Phosphoserine phosphatase (PSPH) in Bos taurus

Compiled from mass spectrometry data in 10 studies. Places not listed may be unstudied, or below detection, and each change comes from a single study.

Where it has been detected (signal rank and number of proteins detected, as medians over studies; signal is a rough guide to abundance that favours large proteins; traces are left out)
granulosa cells	#360 of 4100 (1 study)
MDBK cells	#600 of 3100 (1 study)
endometrial epithelial cells	#480 of 1700 (1 study)
MDBK cells (Bos taurus with Caprine alphaherpesvirus 1)	#680 of 3100 (1 study)
submandibular gland	#690 of 3100 (1 study)
rumen wall	#330 of 560 (1 study)
kidney	#1000 of 5200 (1 study)
oocytes	#480 of 840 (1 study)
blastocyst	#830 of 2300 (1 study)
myoblasts	#1700 of 4800 (1 study)
rumen epithelium	#1900 of 3000 (1 study)